Shank3 SH3 and multiple ankyrin repeat domains protein 3 in Rattus norvegicus

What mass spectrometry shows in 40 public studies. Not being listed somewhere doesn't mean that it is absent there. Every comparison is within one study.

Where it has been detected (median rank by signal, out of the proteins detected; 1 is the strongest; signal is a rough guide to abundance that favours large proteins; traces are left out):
- frontal cortex  no. 360 of 6700 (1 study)
- visual cortex  no. 360 of 1900 (1 study)
- nucleus accumbens  no. 760 of 5900 (2 studies, 520 to 1000)
- medial prefrontal cortex  no. 740 of 4500 (1 study)
- lateral septum  no. 690 of 3800 (1 study)
- INS-1 832/13 cells  no. 650 of 3200 (1 study)
- medial amygdala  no. 860 of 4500 (1 study)
- neocortex  no. 800 of 3300 (1 study)
- hippocampus  no. 1000 of 4400 (9 studies, middle half 820 to 1000)
- brain  no. 950 of 3300 (5 studies, 730 to 1500)
- lung  no. 1200 of 5100 (3 studies, 900 to 1700)
- glomerulus  no. 1600 of 6200 (1 study)
- cerebellum molecular layer  no. 1600 of 5100 (1 study)
- primitive heart tube  no. 2100 of 7100 (1 study)
- heart  no. 2100 of 6400 (3 studies, 1400 to 2900)
- cerebral cortex  no. 2000 of 3900 (1 study)
- cerebellar white matter  no. 2600 of 4900 (1 study)
- kidney tubules  no. 2900 of 5900 (1 study)
- heart left ventricle  no. 2200 of 3300 (1 study)
- left ventricle  no. 2800 of 5400 (1 study)
- right ventricle  no. 2800 of 5300 (1 study)
- left atrium  no. 3100 of 5600 (1 study)
- right atrium  no. 3100 of 5700 (1 study)
- kidney  no. 3700 of 7600 (2 studies, 3400 to 4100)
- heart primordium  no. 4100 of 7200 (1 study)
- neurointermediate lobe of pituitary  no. 4200 of 7400 (2 studies, 3800 to 4600)
- spinal cord  no. 3900 of 6000 (2 studies, 3200 to 4600)
- INS-1E cells  no. 5900 of 10000 (1 study)

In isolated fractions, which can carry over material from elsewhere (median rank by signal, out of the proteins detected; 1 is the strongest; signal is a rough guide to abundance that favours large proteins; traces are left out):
- frontal cortex, synaptosomes  no. 280 of 6700 (1 study)
- striatum, membranes  no. 320 of 2400 (1 study)
- prefrontal cortex, synaptosomes  no. 310 of 1800 (1 study)
- INS-1E cells, nucleus  no. 2800 of 9300 (1 study)

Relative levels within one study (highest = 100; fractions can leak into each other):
- brain 100, lung 55, heart 21, kidney 13, down to liver 7
- lung 100, kidney 28
- fractions of INS-1E cells: nucleus 100, whole 20, membranes 19, cytoplasm 19

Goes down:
- MCAO with 7 days reperfusion vs sham, in right cerebral cortex of adult rats: 1.6-fold (n=4)
- MCAO with 14 days reperfusion vs sham, in right cerebral cortex of adult rats: 1.8-fold (n=4)

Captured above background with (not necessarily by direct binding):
- wild-type 14-3-3 pull-down vs K49E mutant 14-3-3 pull-down, both with vehicle, in GST-14-3-3 epsilon pull-downs from cortical neuron lysate of embryonic rats: quantified only in WT vehicle (n=3)

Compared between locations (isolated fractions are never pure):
- nucleus vs total lysate, in Rattus norvegicus INS-1E cells: 4.3-fold higher (n=3)
- kidney vs lung, in Rattus norvegicus: 4-fold lower (n=8, technical repeats)
- tubules vs glomeruli, after ex vivo perifusion, in Rattus norvegicus: 4.1-fold lower (n=3)
- liver vs brain, in Rattus norvegicus: 15-fold lower (n=8, technical repeats)
- lung vs kidney, in Rattus norvegicus: 3.3-fold higher (n=4)

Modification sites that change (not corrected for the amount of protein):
- S1074 phosphorylation (Q9JLU4): cyclosporine A (3 days) vs saline vehicle, in kidney of Wistar rats: 2.6-fold higher (n=4)
- S1129 phosphorylation (Q9JLU4): cyclosporine A (3 days) vs saline vehicle, in kidney of Wistar rats: 1.6-fold higher (n=4)
- S1160 phosphorylation (Q9JLU4): cyclosporine A (3 days) vs saline vehicle, in kidney of Wistar rats: 1.4-fold higher (n=4)
- S1167 phosphorylation (Q9JLU4): cyclosporine A (3 days) vs saline vehicle, in kidney of Wistar rats: 1.5-fold higher (n=4)
- S986 phosphorylation (Q9JLU4): cyclosporine A (3 days) vs saline vehicle, in kidney of Wistar rats: 1.4-fold higher (n=4)
- T1131 phosphorylation (Q9JLU4): cyclosporine A (3 days) vs saline vehicle, in kidney of Wistar rats: 1.5-fold higher (n=4)